**Drosophila melanogaster Mthfs 5-formyltetrahydrofolate cyclo-ligase [Q8MLS1]**

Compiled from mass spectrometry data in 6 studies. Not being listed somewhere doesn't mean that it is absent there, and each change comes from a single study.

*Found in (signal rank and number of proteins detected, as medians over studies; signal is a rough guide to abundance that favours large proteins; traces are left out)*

prepupa — rank 940 of 6900 (1 study)
whole body — rank 800 of 4300 (2 studies, 380 to 1200)
larva — rank 1100 of 5100 (2 studies, 940 to 1300)
head — rank 1200 of 5100 (2 studies, 710 to 1600)
flight muscle — rank 1100 of 2200 (1 study)

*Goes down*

POLγ exonuclease-deficient mtDNA mutator vs tamas wild-type control — whole third instar Drosophila melanogaster larvae — 1.7× (n=4)